# Protein lon-8 (lon-8) in Caenorhabditis elegans

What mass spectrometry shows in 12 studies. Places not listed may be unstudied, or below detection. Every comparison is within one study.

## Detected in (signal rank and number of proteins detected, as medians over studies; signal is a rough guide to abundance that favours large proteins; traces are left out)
• L4 larva: #1400 of 6000 (1 study)
• whole animal: #1300 of 4300 (1 study)
• whole organism: #1600 of 3500 (3 studies, 1200 to 1600)
• larva: #1800 of 3300 (1 study)
• whole body: #2500 of 5100 (5 studies, 1600 to 3200)

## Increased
• insoluble fraction of lysate from non-synchronized hsp-17 deletion Caenorhabditis elegans heated at 37 °C; added Sip1 vs no added chaperone: 2.5x (n=4)
• whole adult wild-type Caenorhabditis elegans worms; 15 °C vs 20 °C, both vehicle control (HCl): 1.9x (n=4)
• whole 4-day-old adult Caenorhabditis elegans EG1285 unc-47p::GFP GABAergic reporter worms; 200 µg/mL silica nanoparticles vs water mock control: 1.8x (n=6)

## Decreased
• whole adult Caenorhabditis elegans worms fed E. coli HT115; tif-1A RNAi vs control RNAi at adult day 12: 11x (n=5)